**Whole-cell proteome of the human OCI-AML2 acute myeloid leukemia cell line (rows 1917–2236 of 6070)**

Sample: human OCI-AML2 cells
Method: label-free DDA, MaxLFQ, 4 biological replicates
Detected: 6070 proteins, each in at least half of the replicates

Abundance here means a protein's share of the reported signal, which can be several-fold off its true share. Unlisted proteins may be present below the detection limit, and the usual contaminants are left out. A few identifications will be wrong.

1917. SNRPE – Small nuclear ribonucleoprotein E  67 ppm
1918. THOC5 – THO complex subunit 5  67 ppm
1919. MEPCE – 7SK snRNA methylphosphate capping enzyme  67 ppm
1920. NDUFS6 – NADH dehydrogenase [ubiquinone] iron-sulfur protein 6, mitochondrial  67 ppm
1921. COPS5 – COP9 signalosome complex subunit 5  67 ppm
1922. POLDIP2 – Polymerase delta-interacting protein 2  67 ppm
1923. TOR1AIP2 – Torsin-1A-interacting protein 2  67 ppm
1924. ARPC5L – Actin-related protein 2/3 complex subunit 5-like protein  67 ppm
1925. NDUFA13 – NADH dehydrogenase [ubiquinone] 1 alpha subcomplex subunit 13  66 ppm
1926. UFM1 – Ubiquitin-fold modifier 1  66 ppm
1927. SCFD1 – Sec1 family domain-containing protein 1  66 ppm
1928. NELFB – Negative elongation factor B  66 ppm
1929. TLN2 – Talin-2  66 ppm
1930. NIPSNAP2 – Protein NipSnap homolog 2  66 ppm
1931. AASDHPPT – L-aminoadipate-semialdehyde dehydrogenase-phosphopantetheinyl transferase  66 ppm
1932. FDXR – NADPH:adrenodoxin oxidoreductase, mitochondrial  66 ppm
1933. CHD3 – Chromodomain-helicase-DNA-binding protein 3  66 ppm
1934. LARP4B – La-related protein 4B  66 ppm
1935. RPF2 – Ribosome production factor 2 homolog  66 ppm
1936. CUL2 – Cullin-2  66 ppm
1937. PPP1R10 – Serine/threonine-protein phosphatase 1 regulatory subunit 10  66 ppm
1938. DIAPH2 – Protein diaphanous homolog 2  66 ppm
1939. MTOR – Serine/threonine-protein kinase mTOR  66 ppm
1940. PDCL3 – Phosducin-like protein 3  66 ppm
1941. FRYL – Protein furry homolog-like  66 ppm
1942. ZMPSTE24 – CAAX prenyl protease 1 homolog  66 ppm
1943. RBM22 – Pre-mRNA-splicing factor RBM22  66 ppm
1944. PPP1R2/PPP1R2B – Protein phosphatase inhibitor 2  65 ppm
1945. ZW10 – Centromere/kinetochore protein zw10 homolog  65 ppm
1946. UBA5 – Ubiquitin-like modifier-activating enzyme 5  65 ppm
1947. EMG1 – Ribosomal RNA small subunit methyltransferase NEP1  65 ppm
1948. TRIR – Telomerase RNA component interacting RNase  65 ppm
1949. TNFAIP8 – Tumor necrosis factor alpha-induced protein 8  65 ppm
1950. RNF114 – E3 ubiquitin-protein ligase RNF114  65 ppm
1951. DOCK11 – Dedicator of cytokinesis protein 11  65 ppm
1952. NOSIP – Nitric oxide synthase-interacting protein  65 ppm
1953. SMARCA2 – SWI/SNF-related matrix-associated actin-dependent regulator of chromatin subfamily A member 2  65 ppm
1954. NSUN5 – 28S rRNA (cytosine-C(5))-methyltransferase  65 ppm
1955. ZC3H18 – Zinc finger CCCH domain-containing protein 18  65 ppm
1956. LYST – Lysosomal-trafficking regulator  65 ppm
1957. PPP2R5D – Serine/threonine-protein phosphatase 2A 56 kDa regulatory subunit delta isoform  65 ppm
1958. PTGES2 – Prostaglandin E synthase 2  65 ppm
1959. FBP1 – Fructose-1,6-bisphosphatase 1  65 ppm
1960. ZMYM3 – Zinc finger MYM-type protein 3  64 ppm
1961. HGS – Hepatocyte growth factor-regulated tyrosine kinase substrate  64 ppm
1962. MAGED2 – Melanoma-associated antigen D2  64 ppm
1963. TMEM109 – Voltage-gated monoatomic cation channel TMEM109  64 ppm
1964. PPP4R2 – Serine/threonine-protein phosphatase 4 regulatory subunit 2  64 ppm
1965. PHF6 – PHD finger protein 6  64 ppm
1966. WDR3 – WD repeat-containing protein 3  64 ppm
1967. NAXE – NAD(P)H-hydrate epimerase  64 ppm
1968. RRP15 – RRP15-like protein  64 ppm
1969. TBL2 – Transducin beta-like protein 2  64 ppm
1970. MRPS2 – Small ribosomal subunit protein uS2m  64 ppm
1971. PDCD10 – Programmed cell death protein 10  64 ppm
1972. ASS1 – Argininosuccinate synthase  64 ppm
1973. PTPRJ – Receptor-type tyrosine-protein phosphatase eta  64 ppm
1974. CDK11B/CDK11A – Cyclin-dependent kinase 11B  63 ppm
1975. ALDH5A1 – Succinate-semialdehyde dehydrogenase, mitochondrial  63 ppm
1976. DNAJC13 – DnaJ homolog subfamily C member 13  63 ppm
1977. GCLC – Glutamate--cysteine ligase catalytic subunit  63 ppm
1978. SMNDC1 – Survival of motor neuron-related-splicing factor 30  63 ppm
1979. PDIA5 – Protein disulfide-isomerase A5  63 ppm
1980. NCF4 – Neutrophil cytosol factor 4  63 ppm
1981. PGRMC1 – Membrane-associated progesterone receptor component 1  63 ppm
1982. UBE2T – Ubiquitin-conjugating enzyme E2 T  63 ppm
1983. WDFY1 – WD repeat and FYVE domain-containing protein 1  63 ppm
1984. WASHC5 – WASH complex subunit 5  63 ppm
1985. MORF4L1 – Mortality factor 4-like protein 1  63 ppm
1986. RBM27 – RNA-binding protein 27  63 ppm
1987. MAP2K1 – Dual specificity mitogen-activated protein kinase kinase 1  63 ppm
1988. VTA1 – Vacuolar protein sorting-associated protein VTA1 homolog  63 ppm
1989. CBX1 – Chromobox protein homolog 1  63 ppm
1990. MTR – Methionine synthase  63 ppm
1991. WDR77 – Methylosome protein WDR77  63 ppm
1992. SCAF4 – SR-related and CTD-associated factor 4  63 ppm
1993. LAMTOR1 – Ragulator complex protein LAMTOR1  63 ppm
1994. IKBKB – Inhibitor of nuclear factor kappa-B kinase subunit beta  63 ppm
1995. CWF19L1 – CWF19-like protein 1  63 ppm
1996. DDB2 – DNA damage-binding protein 2  62 ppm
1997. PRPSAP2 – Phosphoribosyl pyrophosphate synthase-associated protein 2  62 ppm
1998. NCSTN – Nicastrin  62 ppm
1999. SCYL1 – N-terminal kinase-like protein  62 ppm
2000. GOLIM4 – Golgi integral membrane protein 4  62 ppm
2001. TXNDC9 – Thioredoxin domain-containing protein 9  62 ppm
2002. DR1 – Protein Dr1  62 ppm
2003. IREB2 – Iron-responsive element-binding protein 2  62 ppm
2004. RTF1 – RNA polymerase-associated protein RTF1 homolog  62 ppm
2005. RBM6 – RNA-binding protein 6  62 ppm
2006. RRM2 – Ribonucleoside-diphosphate reductase subunit M2  62 ppm
2007. IKBKG – NF-kappa-B essential modulator  62 ppm
2008. RCOR1 – REST corepressor 1  62 ppm
2009. PPAN – Suppressor of SWI4 1 homolog  62 ppm
2010. TRMT1 – tRNA (guanine(26)-N(2))-dimethyltransferase  62 ppm
2011. TRMT1L – tRNA (guanine(27)-N(2))-dimethyltransferase  62 ppm
2012. PML – Protein PML  62 ppm
2013. SF3B6 – Splicing factor 3B subunit 6  62 ppm
2014. ARAP1 – Arf-GAP with Rho-GAP domain, ANK repeat and PH domain-containing protein 1  62 ppm
2015. NCOA5 – Nuclear receptor coactivator 5  62 ppm
2016. UBA7 – Ubiquitin-like modifier-activating enzyme 7  62 ppm
2017. PMM2 – Phosphomannomutase 2  62 ppm
2018. MFAP1 – Microfibrillar-associated protein 1  62 ppm
2019. LPCAT1 – Lysophosphatidylcholine acyltransferase 1  62 ppm
2020. SLC7A5 – Large neutral amino acids transporter small subunit 1  62 ppm
2021. NEK7 – Serine/threonine-protein kinase Nek7  62 ppm
2022. FAM136A – Protein FAM136A  62 ppm
2023. DSTN – Destrin  62 ppm
2024. TST – Thiosulfate sulfurtransferase  62 ppm
2025. PALM2AKAP2 – PALM2-AKAP2 fusion protein  62 ppm
2026. PLOD3 – Multifunctional procollagen lysine hydroxylase and glycosyltransferase LH3  61 ppm
2027. LACTB2 – Endoribonuclease LACTB2  61 ppm
2028. PTRHD1 – Putative peptidyl-tRNA hydrolase PTRHD1  61 ppm
2029. UBQLN4 – Ubiquilin-4  61 ppm
2030. RRP9 – U3 small nucleolar RNA-interacting protein 2  61 ppm
2031. BICD2 – Protein bicaudal D homolog 2  61 ppm
2032. WDR26 – WD repeat-containing protein 26  61 ppm
2033. HNRNPLL – Heterogeneous nuclear ribonucleoprotein L-like  61 ppm
2034. CISD2 – CDGSH iron-sulfur domain-containing protein 2  61 ppm
2035. CCDC22 – Coiled-coil domain-containing protein 22  61 ppm
2036. COX7C – Cytochrome c oxidase subunit 7C, mitochondrial  61 ppm
2037. RDX – Radixin  61 ppm
2038. NIBAN1 – Protein Niban 1  61 ppm
2039. ESF1 – ESF1 homolog  61 ppm
2040. NENF – Neudesin  61 ppm
2041. ATP5MK – ATP synthase F(0) complex subunit k, mitochondrial  61 ppm
2042. ABHD10 – Palmitoyl-protein thioesterase ABHD10, mitochondrial  61 ppm
2043. ATP6V1H – V-type proton ATPase subunit H  61 ppm
2044. FOXK1 – Forkhead box protein K1  61 ppm
2045. LNPEP – Leucyl-cystinyl aminopeptidase  60 ppm
2046. HDDC2 – 5'-deoxynucleotidase HDDC2  60 ppm
2047. DIP2B – Disco-interacting protein 2 homolog B  60 ppm
2048. ENY2 – Transcription and mRNA export factor ENY2  60 ppm
2049. EXOSC7 – Exosome complex component RRP42  60 ppm
2050. PAIP1 – Polyadenylate-binding protein-interacting protein 1  60 ppm
2051. PPP1CB – Serine/threonine-protein phosphatase PP1-beta catalytic subunit  60 ppm
2052. EPB41 – Protein 4.1  60 ppm
2053. DENR – Density-regulated protein  60 ppm
2054. MIX23 – Protein MIX23  60 ppm
2055. MAP1S – Microtubule-associated protein 1S  60 ppm
2056. DIS3L2 – DIS3-like exonuclease 2  60 ppm
2057. TXNRD2 – Thioredoxin reductase 2, mitochondrial  60 ppm
2058. MBOAT7 – Membrane-bound acylglycerophosphatidylinositol O-acyltransferase MBOAT7  60 ppm
2059. ARL6IP5 – PRA1 family protein 3  60 ppm
2060. TES – Testin  60 ppm
2061. ZZEF1 – Zinc finger ZZ-type and EF-hand domain-containing protein 1  60 ppm
2062. MGST3 – Glutathione S-transferase 3, mitochondrial  60 ppm
2063. NDUFV2 – NADH dehydrogenase [ubiquinone] flavoprotein 2, mitochondrial  60 ppm
2064. OXA1L – Mitochondrial inner membrane protein OXA1L  60 ppm
2065. RHOT2 – Mitochondrial Rho GTPase 2  60 ppm
2066. TMEM33 – Transmembrane protein 33  60 ppm
2067. GTF2F1 – General transcription factor IIF subunit 1  60 ppm
2068. CTCF – Transcriptional repressor CTCF  60 ppm
2069. AGL – Glycogen debranching enzyme  60 ppm
2070. ABCF3 – ATP-binding cassette sub-family F member 3  60 ppm
2071. TRIM22 – E3 ubiquitin-protein ligase TRIM22  60 ppm
2072. TKFC – Triokinase/FMN cyclase  60 ppm
2073. SCO1 – Protein SCO1 homolog, mitochondrial  60 ppm
2074. RPS6KA3 – Ribosomal protein S6 kinase alpha-3  60 ppm
2075. RAB32 – Ras-related protein Rab-32  60 ppm
2076. PUS7 – Pseudouridylate synthase 7 homolog  60 ppm
2077. IDH3G – Isocitrate dehydrogenase [NAD] subunit gamma, mitochondrial  60 ppm
2078. CTSA – Lysosomal protective protein  60 ppm
2079. ARSB – Arylsulfatase B  60 ppm
2080. PREX1 – Phosphatidylinositol 3,4,5-trisphosphate-dependent Rac exchanger 1 protein  60 ppm
2081. CD55 – Complement decay-accelerating factor  59 ppm
2082. NOC2L – Nucleolar complex protein 2 homolog  59 ppm
2083. GABPA – GA-binding protein alpha chain  59 ppm
2084. URB1 – Nucleolar pre-ribosomal-associated protein 1  59 ppm
2085. PHIP – PH-interacting protein  59 ppm
2086. SUGP2 – SURP and G-patch domain-containing protein 2  59 ppm
2087. KIF4A – Chromosome-associated kinesin KIF4A  59 ppm
2088. AUP1 – Lipid droplet-regulating VLDL assembly factor AUP1  59 ppm
2089. GFUS – GDP-L-fucose synthase  59 ppm
2090. DUS3L – tRNA-dihydrouridine(47) synthase [NAD(P)(+)]-like  59 ppm
2091. CLPP – ATP-dependent Clp protease proteolytic subunit, mitochondrial  59 ppm
2092. REEP5 – Receptor expression-enhancing protein 5  59 ppm
2093. PWP1 – Periodic tryptophan protein 1 homolog  59 ppm
2094. STAT5A – Signal transducer and activator of transcription 5A  59 ppm
2095. DENND3 – DENN domain-containing protein 3  59 ppm
2096. SNX27 – Sorting nexin-27  59 ppm
2097. HPCAL1 – Hippocalcin-like protein 1  59 ppm
2098. DCUN1D1 – DCN1-like protein 1  59 ppm
2099. HMOX2 – Heme oxygenase 2  59 ppm
2100. MPST – 3-mercaptopyruvate sulfurtransferase  59 ppm
2101. JPT2 – Jupiter microtubule associated homolog 2  58 ppm
2102. ABHD14B – Putative protein-lysine deacylase ABHD14B  58 ppm
2103. MRPS7 – Small ribosomal subunit protein uS7m  58 ppm
2104. GNPAT – Dihydroxyacetone phosphate acyltransferase  58 ppm
2105. MFSD10 – Major facilitator superfamily domain-containing protein 10  58 ppm
2106. USP48 – Ubiquitin carboxyl-terminal hydrolase 48  58 ppm
2107. MCCC2 – Methylcrotonoyl-CoA carboxylase beta chain, mitochondrial  58 ppm
2108. CLASP1 – CLIP-associating protein 1  58 ppm
2109. OSGEP – tRNA N6-adenosine threonylcarbamoyltransferase  58 ppm
2110. DNAJC5 – DnaJ homolog subfamily C member 5  58 ppm
2111. APAF1 – Apoptotic protease-activating factor 1  58 ppm
2112. MRPS31 – Small ribosomal subunit protein mS31  58 ppm
2113. GPKOW – G-patch domain and KOW motifs-containing protein  58 ppm
2114. UBR7 – Putative E3 ubiquitin-protein ligase UBR7  58 ppm
2115. NDUFA10 – NADH dehydrogenase [ubiquinone] 1 alpha subcomplex subunit 10, mitochondrial  58 ppm
2116. SLC25A13 – Electrogenic aspartate/glutamate antiporter SLC25A13, mitochondrial  58 ppm
2117. SHTN1 – Shootin-1  58 ppm
2118. SASH3 – SAM and SH3 domain-containing protein 3  58 ppm
2119. DDI2 – Protein DDI1 homolog 2  58 ppm
2120. DAP – Death-associated protein 1  57 ppm
2121. PXK – PX domain-containing protein kinase-like protein  57 ppm
2122. MCCC1 – Methylcrotonoyl-CoA carboxylase subunit alpha, mitochondrial  57 ppm
2123. PARN – Poly(A)-specific ribonuclease PARN  57 ppm
2124. MPI – Mannose-6-phosphate isomerase  57 ppm
2125. EIF2B4 – Translation initiation factor eIF2B subunit delta  57 ppm
2126. PPIL1 – Peptidyl-prolyl cis-trans isomerase-like 1  57 ppm
2127. WDR5 – WD repeat-containing protein 5  57 ppm
2128. SPG7 – Mitochondrial inner membrane m-AAA protease component paraplegin  57 ppm
2129. SEL1L – Protein sel-1 homolog 1  57 ppm
2130. LRBA – Lipopolysaccharide-responsive and beige-like anchor protein  57 ppm
2131. ZC3H14 – Zinc finger CCCH domain-containing protein 14  57 ppm
2132. KIFC1 – Kinesin-like protein KIFC1  57 ppm
2133. ISG20L2 – Interferon-stimulated 20 kDa exonuclease-like 2  57 ppm
2134. DDX50 – ATP-dependent RNA helicase DDX50  57 ppm
2135. USP47 – Ubiquitin carboxyl-terminal hydrolase 47  57 ppm
2136. MRPL38 – Large ribosomal subunit protein mL38  57 ppm
2137. UBE2C – Ubiquitin-conjugating enzyme E2 C  57 ppm
2138. BRD3 – Bromodomain-containing protein 3  57 ppm
2139. TFG – Protein TFG  57 ppm
2140. NCAPD3 – Condensin-2 complex subunit D3  57 ppm
2141. UBE4A – Ubiquitin conjugation factor E4 A  57 ppm
2142. MIPEP – Mitochondrial intermediate peptidase  57 ppm
2143. GLYR1 – Cytokine-like nuclear factor N-PAC  57 ppm
2144. NEDD8 – NEDD8 ubiquitin like modifier  57 ppm
2145. EEF1E1 – Eukaryotic translation elongation factor 1 epsilon-1  57 ppm
2146. GOLGA2 – Golgin subfamily A member 2  57 ppm
2147. GUSB – Beta-glucuronidase  57 ppm
2148. PPP6C – Serine/threonine-protein phosphatase 6 catalytic subunit  57 ppm
2149. ECI1 – Enoyl-CoA delta isomerase 1, mitochondrial  57 ppm
2150. CSTF3 – Cleavage stimulation factor subunit 3  57 ppm
2151. PSME4 – Proteasome activator complex subunit 4  56 ppm
2152. TRNT1 – CCA tRNA nucleotidyltransferase 1, mitochondrial  56 ppm
2153. PSME3IP1 – PSME3-interacting protein  56 ppm
2154. LARP7 – La-related protein 7  56 ppm
2155. PPP4R3A – Serine/threonine-protein phosphatase 4 regulatory subunit 3A  56 ppm
2156. TFIP11 – Tuftelin-interacting protein 11  56 ppm
2157. COMMD9 – COMM domain-containing protein 9  56 ppm
2158. NMI – N-myc-interactor  56 ppm
2159. MYDGF – Myeloid-derived growth factor  56 ppm
2160. HMBS – Porphobilinogen deaminase  56 ppm
2161. NSD3 – Histone-lysine N-methyltransferase NSD3  56 ppm
2162. TACC3 – Transforming acidic coiled-coil-containing protein 3  56 ppm
2163. ANKRD44 – Serine/threonine-protein phosphatase 6 regulatory ankyrin repeat subunit B  56 ppm
2164. TFB2M – Dimethyladenosine transferase 2, mitochondrial  56 ppm
2165. MRI1 – Methylthioribose-1-phosphate isomerase  56 ppm
2166. SCAMP2 – Secretory carrier-associated membrane protein 2  56 ppm
2167. RAB3D – Ras-related protein Rab-3D  56 ppm
2168. COPS7B – COP9 signalosome complex subunit 7b  56 ppm
2169. MMUT – Methylmalonyl-CoA mutase, mitochondrial  56 ppm
2170. POLA1 – DNA polymerase alpha catalytic subunit  56 ppm
2171. CTNNA1 – Catenin alpha-1  56 ppm
2172. C19orf53 – Leydig cell tumor 10 kDa protein homolog  56 ppm
2173. FIP1L1 – Pre-mRNA 3'-end-processing factor FIP1  56 ppm
2174. COPZ1 – Coatomer subunit zeta-1  56 ppm
2175. TRMT6 – tRNA (adenine(58)-N(1))-methyltransferase non-catalytic subunit TRM6  56 ppm
2176. H0YIV9 – Glutamyl-tRNA(Gln) amidotransferase subunit C, mitochondrial  56 ppm
2177. SLC4A1AP – Kanadaptin  56 ppm
2178. UBE2V2 – Ubiquitin-conjugating enzyme E2 variant 2  56 ppm
2179. HIP1 – Huntingtin-interacting protein 1  55 ppm
2180. NDRG3 – Protein NDRG3  55 ppm
2181. EIF2B5 – Translation initiation factor eIF2B subunit epsilon  55 ppm
2182. SH3GLB1 – Endophilin-B1  55 ppm
2183. GNAS – Guanine nucleotide-binding protein G(s) subunit alpha isoforms short  55 ppm
2184. PSMB5 – Proteasome subunit beta type-5  55 ppm
2185. NUP35 – Nucleoporin NUP35  55 ppm
2186. CC2D1A – Coiled-coil and C2 domain-containing protein 1A  55 ppm
2187. MESD – LRP chaperone MESD  55 ppm
2188. RPA3 – Replication protein A 14 kDa subunit  55 ppm
2189. GNAI3 – Guanine nucleotide-binding protein G(i) subunit alpha-3  55 ppm
2190. CHD1 – Chromodomain-helicase-DNA-binding protein 1  55 ppm
2191. PPIE – Peptidyl-prolyl cis-trans isomerase E  55 ppm
2192. STAU1 – Double-stranded RNA-binding protein Staufen homolog 1  55 ppm
2193. POLR2C – DNA-directed RNA polymerase II subunit RPB3  55 ppm
2194. HECTD1 – E3 ubiquitin-protein ligase HECTD1  55 ppm
2195. UPF2 – Regulator of nonsense transcripts 2  55 ppm
2196. PYCR3 – Pyrroline-5-carboxylate reductase 3  55 ppm
2197. AKAP1 – A-kinase anchor protein 1, mitochondrial  54 ppm
2198. MPHOSPH10 – U3 small nucleolar ribonucleoprotein protein MPP10  54 ppm
2199. DBN1 – Drebrin  54 ppm
2200. LTN1 – E3 ubiquitin-protein ligase listerin  54 ppm
2201. PUM1 – Pumilio homolog 1  54 ppm
2202. STAM – Signal transducing adapter molecule 1  54 ppm
2203. MAP7D1 – MAP7 domain-containing protein 1  54 ppm
2204. DPY30 – Protein dpy-30 homolog  54 ppm
2205. RAB5B – Ras-related protein Rab-5B  54 ppm
2206. UTP6 – U3 small nucleolar RNA-associated protein 6 homolog  54 ppm
2207. TAPBP – Tapasin  54 ppm
2208. ACO1 – Cytoplasmic aconitate hydratase  54 ppm
2209. SIPA1 – Signal-induced proliferation-associated protein 1  54 ppm
2210. PPIP5K2 – Inositol hexakisphosphate and diphosphoinositol-pentakisphosphate kinase 2  54 ppm
2211. LSM6 – U6 snRNA-associated Sm-like protein LSm6  54 ppm
2212. ABCD3 – ATP-binding cassette sub-family D member 3  53 ppm
2213. STX4 – Syntaxin-4  53 ppm
2214. AGFG1 – Arf-GAP domain and FG repeat-containing protein 1  53 ppm
2215. GEMIN4 – Gem-associated protein 4  53 ppm
2216. TMEM30A – Cell cycle control protein 50A  53 ppm
2217. HNMT – Histamine N-methyltransferase  53 ppm
2218. POLD2 – DNA polymerase delta subunit 2  53 ppm
2219. TERF2IP – Telomeric repeat-binding factor 2-interacting protein 1  53 ppm
2220. PCNT – Pericentrin  53 ppm
2221. RBM34 – RNA-binding protein 34  53 ppm
2222. MAP2K3 – Dual specificity mitogen-activated protein kinase kinase 3  53 ppm
2223. POLE3 – DNA polymerase epsilon subunit 3  53 ppm
2224. XPO4 – Exportin-4  53 ppm
2225. RAD23A – UV excision repair protein RAD23 homolog A  53 ppm
2226. METTL3 – N(6)-adenosine-methyltransferase catalytic subunit METTL3  53 ppm
2227. MRPS23 – Small ribosomal subunit protein mS23  53 ppm
2228. CCDC86 – Coiled-coil domain-containing protein 86  53 ppm
2229. CUL4B – Cullin-4B  53 ppm
2230. DYSF – Dysferlin  53 ppm
2231. POLR1B – DNA-directed RNA polymerase I subunit RPA2  53 ppm
2232. VPS26B – Vacuolar protein sorting-associated protein 26B  53 ppm
2233. NDC80 – Kinetochore protein NDC80 homolog  52 ppm
2234. PTDSS1 – Phosphatidylserine synthase 1  52 ppm
2235. LRCH3 – DISP complex protein LRCH3  52 ppm
2236. CAMK1 – Calcium/calmodulin-dependent protein kinase type 1  52 ppm